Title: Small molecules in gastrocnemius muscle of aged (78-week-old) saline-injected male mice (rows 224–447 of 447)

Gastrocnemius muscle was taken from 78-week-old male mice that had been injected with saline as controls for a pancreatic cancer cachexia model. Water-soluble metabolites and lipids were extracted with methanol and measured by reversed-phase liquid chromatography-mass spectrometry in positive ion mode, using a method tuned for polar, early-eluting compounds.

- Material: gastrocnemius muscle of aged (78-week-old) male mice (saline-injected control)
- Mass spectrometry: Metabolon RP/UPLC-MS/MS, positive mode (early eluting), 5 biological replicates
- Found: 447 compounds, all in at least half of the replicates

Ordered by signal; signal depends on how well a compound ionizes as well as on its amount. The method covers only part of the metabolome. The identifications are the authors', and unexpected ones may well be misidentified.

PS 18:0_18:2; LPE P-18:1 (tentative); PE 18:1_18:1; DG 18:1_18:2; Adenine; N-Methylproline; FA 22:1; SM 18:1;O2/22:1 or SM 18:2;O2/22:0 or SM 16:1;O2/24:1 (tentative).
HexCer 18:1;O2/18:0; N-Acetyltaurine; Succinylcarnitine; Sphingosine; 4-Hydroxyphenyllactic acid; S-Adenosylmethionine; Methylguanidine; FA 14:1.
Ethylmalonic acid; Glycerol; Methylsuccinic acid; CAR 12:1; PE 18:0/18:1; LPE P-16:0 (tentative); SM 18:1;O2/23:0 (tentative); CAR 17:0 (tentative).
Mannitol or Sorbitol; Galactonic acid; Imidazolepropionic acid; Orotic acid; 1-Methylhistidine; FA 10:0; Spermidine; 2,3-Dihydroxybutyric acid.
DG 18:2_18:2 (tentative); 2-O-Methylascorbic acid; PG 16:0_18:2; LPI 20:4 (tentative); MG 14:0; Ribonic acid; SM 33:1;O2 (tentative); Nicotinamide N-oxide.
FA 8:0; Cysteinylglycine; FA 19:1; LPS 18:0 (tentative); Uric acid; N-Acetylglutamine; PE P-16:0/18:2 (tentative); Tauromuricholic acid.
LPE P-18:0 (tentative); MG 22:6; p-Cresol sulfate; CAR 22:6 (tentative); PS 18:1_18:1; CAR 20:0 (tentative); DG 18:2_22:6 (tentative); N1-Methyl-2-pyridone-5-carboxamide.
Galactitol; LPE 18:2 (tentative); Maleic acid; CAR 15:0 (tentative); PI 16:0/18:1 (tentative); Fructose; CAR 22:5 (tentative); CAR 10:0;OH.
Taurocyamine; MG 20:4; LPC 20:4 (tentative); Phosphoethanolamine; MG 16:1 (tentative); CAR 3:0;DC; SM 36:0;O2 (tentative); N-Monomethylarginine.
FA 19:0; LPE 18:0 (tentative); PE 18:2_18:2 (tentative); Cinnamoylglycine; Uracil; N-Acetylglycine; Phosphopantetheine; N-Acetylglutamic acid.
Glycerophosphoglycerol; Thymidine; Hexanoylglycine; FA 16:2; PG 18:0/18:1; N-Acetylmethionine; PC P-16:0/16:1 (tentative); N-delta-Acetylornithine.
1-Methylhistamine; 3-Hydroxyoleic acid (tentative); CAR 22:2 (tentative); Gluconic acid; Taurocholic acid; Gulonic acid (tentative); N-Acetylcarnosine; DG 18:0_22:6 (tentative).
N-Palmitoyltaurine; Imidazolelactic acid; Mead acid; Equol sulfate; 2-Hydroxyheptanoic acid (tentative); Fructosyllysine; LPG 16:0 (tentative); Isovalerylglycine.
CAR 22:4 (tentative); FAD; 3-Amino-2-piperidone; N-Stearoyltaurine; SM 38:2;O2 (tentative); UMP; SM 18:1;O2/14:0 or SM 16:1;O2/16:0 (tentative); 5-(Galactosylhydroxy)lysine.
FA 7:0; Adenylosuccinic acid; N-Formylmethionine; 2,6-Dihydroxybenzoic acid; Oxalic acid; 3-Hydroxytetradecanoic acid; 6-Phosphogluconic acid; LPE 20:4 (tentative).
CAR 5:0; DG 16:0_18:2 (tentative); Mannonic acid (tentative); HexCer 18:1;O2/16:0; Serotonin; Glycerophosphoinositol (tentative); CAR 22:1 (tentative); SM 39:1;O2 (tentative).
N-Acetylarginine; Prolylglycine; Adenosine 3',5'-diphosphate; FA 14:2 (tentative); Spermine; LPC 16:1 (tentative); NMN; 2-Hydroxyadipic acid.
Galactose 1-phosphate; 1-Methyl-4-imidazoleacetic acid; Indole-3-carboxaldehyde; Azelaic acid; Arabitol or Xylitol; Dehydroascorbic acid; 3,4-Dihydroxybutyric acid; CAR 8:0;OH.
Kynurenine; MG 22:6 (tentative); Butyrylglycine; 4-Pyridoxic acid; 3-Hydroxypyridine sulfate; 2-Aminophenol sulfate; 7-Methylguanine; Sphinganine.
4-Methylcatechol sulfate; N-Glycolylneuraminic acid; N-Oleoyltaurine; MG 15:0; Argininosuccinic acid; 2-Oxoarginine (tentative); CDP-choline; gamma-Glutamyl-epsilon-lysine.
2'-Deoxyuridine; beta-Citrylglutamic acid; CMP-N-acetylneuraminic acid; PI 16:0/18:2; MG 20:3; 1-Carboxyethylvaline; Cystathionine; Indolelactic acid.
O-Methyltyrosine; CoA-glutathione (tentative); Sphingadienine; PI 16:0/20:4 (tentative); Succinoyltaurine; Linoleoyl ethanolamide; 12,13-DiHOME; 2,3-Dihydroxyisovaleric acid.
MG 18:3; 1-Carboxyethylleucine; 3-Hydroxyoctanoic acid; Cysteine-glutathione disulfide; Leucylglycine; cis-3,4-Methyleneheptanoylcarnitine; LPI 16:0 (tentative); 1-Carboxyethylphenylalanine.
Tricarballylic acid; Cer 18:2;O2/16:0 (tentative); FA 12:1; Putrescine; Ribitol; CDP-ethanolamine; N-Acetylphenylalanine; Hydroxytrimethyllysine (tentative).
2-Hydroxyoctanoic acid; 3-Hydroxydodecanoic acid; 2-Hydroxyisocaproic acid; CoA; N-Acetylneuraminic acid; 3-Hydroxydecanoic acid; Homocitrulline; N-Acetylleucine.
Glycylvaline; Orotidine; 2-Hydroxydecanoic acid; 4-Hydroxynonenal-glutathione; 2-Methylcitric acid; gamma-Glutamylleucine; N-Acetylputrescine; Ethyl beta-glucopyranoside.
Sebacic acid; FA 22:2; 2-Hydroxybehenic acid; N-Acetylisoleucine; C-Glycosyltryptophan; Retinol; N6-Acetyllysine; Phenyllactic acid.
FMN; 2-Hydroxy-3-methylvaleric acid; gamma-Glutamylhistidine; Leucylglutamine (tentative); 1-Methyladenosine; N-Acetyltyrosine; Valylglycine; Isoleucylglycine.